**BP0516, Lipoprotein, Bordetella pertussis [Q7VSB9]**

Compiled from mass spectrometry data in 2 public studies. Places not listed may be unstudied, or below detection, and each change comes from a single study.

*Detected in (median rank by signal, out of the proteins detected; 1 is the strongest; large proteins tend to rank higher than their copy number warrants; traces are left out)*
  cultured cells  rank 890 of 1700 (2 studies, 600 to 1200)

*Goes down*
  hfq deletion vs wild type, both in iron-depleted medium, in Bordetella pertussis Tohama I cultured in Steiner-Scholte medium: quantified only in WT iron-depleted (n=4)
  iron-depleted vs iron-replete medium, wild type, in Bordetella pertussis Tohama I cultured in Steiner-Scholte medium: 1.9-fold (n=4)
  iron-depleted vs iron-replete medium, hfq mutant, in Bordetella pertussis Tohama I cultured in Steiner-Scholte medium: quantified only in hfq mutant iron-replete (n=4)
  50 mM MgSO4 modulating conditions vs non-modulating conditions, in wild type, in Bordetella pertussis Tohama I cells grown in Stainer-Scholte medium: 1.9-fold (n=5)